**Malate dehydrogenase (Mdh1) in Entamoeba histolytica**

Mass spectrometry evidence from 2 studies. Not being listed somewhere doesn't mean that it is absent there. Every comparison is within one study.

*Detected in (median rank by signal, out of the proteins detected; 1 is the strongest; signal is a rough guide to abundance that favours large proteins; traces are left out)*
cultured cells [rank 120 of 1800 (1 study)]
3D intestinal model (Homo sapiens with Entamoeba histolytica) [rank 640 of 1200 (1 study)]

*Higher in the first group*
Entamoeba histolytica infection vs uninfected, in 3D intestinal tissue model of human colon: quantified only in infected (n=3)